Dmel\CG4338 18S rRNA aminocarboxypropyltransferase in Drosophila melanogaster

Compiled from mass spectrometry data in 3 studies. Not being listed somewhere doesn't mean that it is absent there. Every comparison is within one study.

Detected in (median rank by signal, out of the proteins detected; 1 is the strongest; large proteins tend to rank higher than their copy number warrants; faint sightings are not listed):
  prepupa: rank 4600 of 6900 (1 study)

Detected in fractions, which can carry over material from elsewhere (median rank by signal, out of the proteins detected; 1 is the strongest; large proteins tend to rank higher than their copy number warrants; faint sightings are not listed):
  L2-4 cells, final pellet: rank 580 of 3300 (1 study)

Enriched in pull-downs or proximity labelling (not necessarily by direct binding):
  oligo-dT polyA+ RNA pull-downs from Drosophila S2 cells | formaldehyde crosslinked vs non-crosslinked | quantified only in FA (n=3)